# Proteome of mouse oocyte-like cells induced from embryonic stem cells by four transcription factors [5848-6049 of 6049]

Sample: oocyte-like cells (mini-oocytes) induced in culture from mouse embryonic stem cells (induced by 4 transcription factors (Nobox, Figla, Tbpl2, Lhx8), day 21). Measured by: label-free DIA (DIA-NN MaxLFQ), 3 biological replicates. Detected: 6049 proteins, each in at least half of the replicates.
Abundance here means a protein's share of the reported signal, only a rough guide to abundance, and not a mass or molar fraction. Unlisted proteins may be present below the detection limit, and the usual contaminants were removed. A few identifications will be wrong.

Histone H2B type 1-A (H2bc1): 0.54 ppm; NEDD4-binding protein 1 (N4bp1): 0.54 ppm; Mediator of RNA polymerase II transcription subunit 10 (Med10): 0.54 ppm; Inositol-trisphosphate 3-kinase C (Itpkc): 0.54 ppm; Spermatogenesis-associated protein 7 homolog (Spata7): 0.53 ppm; Actin maturation protease (Actmap): 0.53 ppm; Mortality factor 4-like protein 2 (Morf4l2): 0.53 ppm; Disco-interacting protein 2 homolog A (Dip2a): 0.53 ppm; Arginine/serine-rich coiled-coil protein 2 (Rsrc2): 0.53 ppm; DNA/RNA-binding protein KIN17 (Kin): 0.53 ppm; Break repair meiotic recombinase recruitment factor 1 (Brme1): 0.53 ppm; Calmodulin-regulated spectrin-associated protein 2 (Camsap2): 0.52 ppm; Endoribonuclease LACTB2 (Lactb2): 0.52 ppm; Rhombotin-1 (Lmo1): 0.52 ppm; PH and SEC7 domain-containing protein 2 (Psd2): 0.52 ppm; Fibulin-1 (Fbln1): 0.52 ppm; Nucleoredoxin (Nxn): 0.52 ppm; Leucine-rich repeat transmembrane neuronal protein 3 (Lrrtm3): 0.51 ppm; DnaJ homolog subfamily C member 17 (Dnajc17): 0.51 ppm; Ankyrin repeat domain-containing protein 10 (Ankrd10): 0.51 ppm; Gamma-secretase subunit APH-1A (Aph1a): 0.51 ppm; Microtubule-associated tumor suppressor candidate 2 homolog (Mtus2): 0.51 ppm; ARL14 effector protein (Arl14ep): 0.51 ppm; Rho GTPase-activating protein 29 (Arhgap29): 0.51 ppm.
TBC1 domain family member 4 (Tbc1d4): 0.51 ppm; Ras-related protein Rab-31 (Rab31): 0.51 ppm; NEDD4-binding protein 2-like 2 (N4bp2): 0.5 ppm; Histone-lysine N-methyltransferase EZH2 (Ezh2): 0.5 ppm; Pre-mRNA-splicing factor CWC25 homolog (Cwc25): 0.5 ppm; Rho GTPase-activating protein 18 (Arhgap18): 0.49 ppm; Protein CBFA2T1 (Runx1t1): 0.49 ppm; Nephrocystin-1 (Nphp1): 0.49 ppm; E3 ubiquitin-protein ligase SH3RF3 (Sh3rf3): 0.49 ppm; E3 ubiquitin-protein ligase RAD18 (Rad18): 0.49 ppm; Phospholipid-transporting ATPase (Atp9b): 0.49 ppm; Katanin-interacting protein (Katnip): 0.49 ppm; Rho family-interacting cell polarization regulator 2 (Ripor2): 0.49 ppm; Taperin (Tprn): 0.48 ppm; Spindle assembly abnormal protein 6 homolog (Sass6): 0.48 ppm; Ankyrin repeat and SOCS box protein 9 (Asb9): 0.47 ppm; N-acetylgalactosamine kinase (Galk2): 0.47 ppm; Phosducin-like protein (Pdcl): 0.47 ppm; Coiled-coil domain containing 149 (Ccdc149): 0.46 ppm; Mitochondrial ribonuclease P catalytic subunit (Prorp): 0.46 ppm; Kelch-like protein 15 (Klhl15): 0.46 ppm; Zinc finger CW-type PWWP domain protein 1 (Zcwpw1): 0.46 ppm; Palmitoyltransferase ZDHHC6 (Zdhhc6): 0.46 ppm; Inhibitor of Bruton tyrosine kinase (Ibtk): 0.45 ppm.
Pecanex-like protein 3 (Pcnx3): 0.45 ppm; STARD3 N-terminal-like protein (Stard3nl): 0.45 ppm; Sprouty-related, EVH1 domain-containing protein 2 (Spred2): 0.45 ppm; Solute carrier family 45 member 4 (Slc45a4): 0.45 ppm; Structural maintenance of chromosomes protein 5 (Smc5): 0.45 ppm; Bromodomain PHD finger transcription factor (Bptf): 0.45 ppm; Cyclin-dependent kinase 2-interacting protein (Cinp): 0.45 ppm; Remodeling and spacing factor 1 (Rsf1): 0.44 ppm; Rab11 family-interacting protein 2 (Rab11fip2): 0.44 ppm; Metaxin (Mtx3): 0.44 ppm; Serine/threonine-protein kinase/endoribonuclease IRE1 (Ern1): 0.44 ppm; PEX5-related protein (Pex5l): 0.44 ppm; Trafficking protein particle complex subunit 6A (Trappc6a): 0.43 ppm; Fermitin family homolog 1 (Fermt1): 0.42 ppm; Rabenosyn-5 (Rbsn): 0.42 ppm; Neuronal-specific septin-3 (Septin3): 0.42 ppm; DNA helicase MCM9 (Mcm9): 0.41 ppm; Syndecan-4 (Sdc4): 0.41 ppm; Transcription factor 4 (Tcf4): 0.41 ppm; Coiled-coil domain containing 191 (Ccdc191): 0.41 ppm; Vacuolar protein sorting-associated protein 37B (Vps37b): 0.4 ppm; RIKEN cDNA 2700097O09 gene (2700097O09Rik): 0.4 ppm; Thiosulfate sulfurtransferase/rhodanese-like domain-containing protein 2 (Tstd2): 0.4 ppm; Mitochondrial transcription termination factor 1b (Mterf1b): 0.4 ppm.
Lysosomal cobalamin transporter ABCD4 (Abcd4): 0.4 ppm; SH3 domain-containing protein 19 (Sh3d19): 0.4 ppm; Solute carrier family 22 member 23 (Slc22a23): 0.4 ppm; Collagen alpha-1(III) chain (Col3a1): 0.4 ppm; ATP-dependent DNA helicase DDX31 (Ddx31): 0.4 ppm; Histone-lysine N-methyltransferase, H3 lysine-36 specific (Nsd1): 0.39 ppm; Single Ig IL-1-related receptor (Sigirr): 0.39 ppm; Cytoplasmic dynein 2 intermediate chain 1 (Dync2i1): 0.38 ppm; Disintegrin and metalloproteinase domain-containing protein 9 (Adam9): 0.38 ppm; Unconventional myosin-Va (Myo5c): 0.38 ppm; Carbonic anhydrase-related protein (Ca8): 0.37 ppm; Nuclear transport factor 2 (Nutf2): 0.37 ppm; Neutral alpha-glucosidase C (Ganc): 0.37 ppm; Caskin-2 (Caskin2): 0.37 ppm; Glycerophosphodiester phosphodiesterase domain-containing protein 5 (Gdpd5): 0.37 ppm; Ubiquitin carboxyl-terminal hydrolase 11 (Usp11): 0.37 ppm; Cullin-9 (Cul9): 0.37 ppm; mRNA decay activator protein ZFP36L2 (Zfp36l2): 0.36 ppm; Poly(A)-specific ribonuclease PNLDC1 (Pnldc1): 0.36 ppm; Myeloperoxidase (Mpo): 0.36 ppm; 1-aminocyclopropane-1-carboxylate synthase-like protein 1 (Accs): 0.35 ppm; Fibronectin type 3 and ankyrin repeat domains 1 protein (Fank1): 0.35 ppm; Pescadillo homolog (Pes1): 0.35 ppm; SWI/SNF-related matrix-associated actin-dependent regulator of chromatin subfamily A containing DEAD/H box 1 (Smarcad1): 0.35 ppm.
Ribosomal RNA-processing protein 7 homolog A (Rrp7a): 0.35 ppm; Gem-associated protein 8 (Gemin8): 0.34 ppm; ATP/GTP binding protein 1 (Agtpbp1): 0.34 ppm; Calmegin (Clgn): 0.34 ppm; Myb/SANT-like DNA-binding domain containing 2 (Msantd2): 0.34 ppm; Junctional adhesion molecule C (Jam3): 0.33 ppm; Dynein axonemal heavy chain 7 (Dnah7b): 0.33 ppm; Mitogen-activated protein kinase kinase kinase 3 (Map3k3): 0.33 ppm; Solute carrier organic anion transporter family member 4A1 (Slco4a1): 0.33 ppm; TATA box-binding protein-like 2 (Tbpl2): 0.32 ppm; Endonuclease 8-like 3 (Neil3): 0.32 ppm; Ankyrin repeat and IBR domain-containing protein 1 (Ankib1): 0.32 ppm; SUMO-interacting motif-containing protein 1 (Simc1): 0.32 ppm; Protein 4.2 (Epb42): 0.31 ppm; Mitochondrial peptide methionine sulfoxide reductase (Msra): 0.31 ppm; Zinc finger HIT domain-containing protein 1 (Znhit1): 0.31 ppm; Protein ZAR1-like (Zar1l): 0.31 ppm; TBC1 domain family member 12 (Tbc1d12): 0.31 ppm; Transducin-like enhancer protein 2 (Tle2): 0.3 ppm; Centromere protein I (Cenpi): 0.3 ppm; Kinesin-like protein KIF24 (Kif24): 0.3 ppm; Mitochondrial 2-oxodicarboxylate carrier (Slc25a21): 0.3 ppm; Transcription factor RelB (Relb): 0.3 ppm; Kinetochore-associated protein NSL1 homolog (Nsl1): 0.29 ppm.
Immunoglobulin superfamily DCC subclass member 4 (Igdcc4): 0.29 ppm; Serine/threonine-protein kinase 35 (Stk35): 0.29 ppm; Serine/threonine-protein kinase Nek6 (Nek6): 0.28 ppm; Tyrosine-protein kinase (Fer): 0.28 ppm; E3 ubiquitin-protein ligase RNF149 (Rnf149): 0.28 ppm; Glyceraldehyde-3-phosphate dehydrogenase, testis-specific (Gapdhs): 0.28 ppm; Solute carrier organic anion transporter family member 3A1 (Slco3a1): 0.27 ppm; Voltage-dependent T-type calcium channel subunit alpha-1H (Cacna1h): 0.27 ppm; Cytohesin-1 (Cyth1): 0.26 ppm; Serine/threonine-protein phosphatase 4 regulatory subunit 4 (Ppp4r4): 0.26 ppm; Collagen alpha-1(XXV) chain (Col25a1): 0.26 ppm; Neuronal cell adhesion molecule (Nrcam): 0.26 ppm; Protein FAM13B (Fam13b): 0.26 ppm; Protein PTHB1 (Bbs9): 0.26 ppm; Coiled-coil domain-containing protein 141 (Ccdc141): 0.26 ppm; NHS like 1 (Nhsl1): 0.26 ppm; Kelch-like protein 25 (Klhl25): 0.25 ppm; Pro-cathepsin H (Ctsh): 0.25 ppm; Tafazzin family protein (Tafazzin): 0.25 ppm; Bromodomain-containing protein 9 (Brd9): 0.24 ppm; Transmembrane protein 248 (Tmem248): 0.24 ppm; MutL homolog 3 (Mlh3): 0.24 ppm; Tyrosine-protein phosphatase non-receptor type 13 (Ptpn13): 0.23 ppm; Dual specificity protein kinase CLK4 (Clk4): 0.23 ppm.
Transcription termination factor 2, mitochondrial (Mterf2): 0.23 ppm; Dual specificity tyrosine-phosphorylation-regulated kinase 1B (Dyrk1b): 0.22 ppm; Zinc finger protein 507 (Znf507): 0.22 ppm; Genetic suppressor element 1 (Gse1): 0.22 ppm; Zinc finger and BTB domain-containing protein 11 (Zbtb11): 0.22 ppm; A-kinase anchor protein 17B (Akap17b): 0.22 ppm; DNA-binding protein RFX2 (Rfx2): 0.22 ppm; Integrator complex subunit 12 (Ints12): 0.22 ppm; Ecto-NOX disulfide-thiol exchanger 1 (Enox1): 0.22 ppm; AF4/FMR2 family member 4 (Aff4): 0.21 ppm; Rho guanine nucleotide exchange factor 17 (Arhgef17): 0.21 ppm; PRELI domain containing 3B (Prelid3b): 0.2 ppm; 3',5'-cyclic-AMP phosphodiesterase 4A (Pde4a): 0.2 ppm; E3 ubiquitin-protein ligase RNF115 (Rnf115): 0.2 ppm; Lysine-specific demethylase 3A (Kdm3a): 0.2 ppm; Transmembrane protein 179B (Tmem179b): 0.19 ppm; Uncharacterized protein KIAA2013 (Kiaa2013): 0.19 ppm; AF4/FMR2 family member 1 (Aff1): 0.18 ppm; Signal-induced proliferation-associated 1-like protein 1 (Sipa1l1): 0.18 ppm; Mineralization regulator ANKH (Ankh): 0.18 ppm; DENN domain-containing protein 1B (Dennd1b): 0.18 ppm; Uncharacterized protein C19orf44 homolog (Q922C1): 0.18 ppm; von Willebrand factor A domain-containing protein 2 (Vwa2): 0.18 ppm; Coiled-coil domain-containing protein 57 (Ccdc57): 0.17 ppm.
Trinucleotide repeat-containing gene 18 protein (Tnrc18): 0.17 ppm; tRNA (cytosine(34)-C(5))-methyltransferase, mitochondrial (Nsun3): 0.16 ppm; Terminal nucleotidyltransferase 4B (Tent4b): 0.16 ppm; Sulfhydryl oxidase 2 (Qsox2): 0.15 ppm; Apoptosis-associated speck-like protein containing a CARD (Pycard): 0.15 ppm; Zinc finger CCCH type containing 7 A (Zc3h7a): 0.15 ppm; Serine/threonine-protein kinase PLK4 (Plk4): 0.15 ppm; Transcription regulator protein BACH1 (Bach1): 0.14 ppm; Delta-aminolevulinic acid dehydratase (Alad): 0.14 ppm; DISP complex protein LRCH3 (Lrch3): 0.14 ppm; Carbohydrate deacetylase (Ydjc): 0.14 ppm; Activin receptor type-2A (Acvr2a): 0.14 ppm; Protein-tyrosine sulfotransferase 1 (Tpst1): 0.13 ppm; Methyl-CpG-binding domain protein 6 (Mbd6): 0.13 ppm; E3 ubiquitin-protein ligase pellino homolog (Peli2): 0.13 ppm; Protein O-mannose kinase (Pomk): 0.13 ppm; Cohesin subunit SA-2 (Stag2): 0.12 ppm; Phosphatidylinositol-3,5-bisphosphate 3-phosphatase MTMR6 (Mtmr6): 0.12 ppm; Glycoprotein endo-alpha-1,2-mannosidase (Manea): 0.11 ppm; Solute carrier family 25 member 44 (Slc25a44): 0.11 ppm; Guanine nucleotide exchange protein SMCR8 (Smcr8): 0.11 ppm; mRNA (2'-O-methyladenosine-N(6)-)-methyltransferase (Pcif1): 0.1 ppm; Cilia- and flagella-associated protein 97 (Cfap97): 0.093 ppm; Centromere protein L (Cenpl): 0.093 ppm.
Erythrocyte membrane protein band 4.1 like 4b (Epb41l4b): 0.091 ppm; Solute carrier family 41 member 3 (Slc41a3): 0.091 ppm; Transcriptional adapter 1 (Tada1): 0.087 ppm; Protein O-mannosyl-transferase TMTC4 (Tmtc4): 0.081 ppm; Ribosomal protein S6 kinase alpha-4 (Rps6ka4): 0.078 ppm; Adenylate kinase isoenzyme 1 (Ak1): 0.068 ppm; Protein-lysine N-methyltransferase SMYD4 (Smyd4): 0.067 ppm; Centrosomal protein kizuna (Kiz): 0.065 ppm; Protein fem-1 homolog C (Fem1c): 0.049 ppm; Tetratricopeptide repeat protein 14 (Ttc14): 0.033 ppm.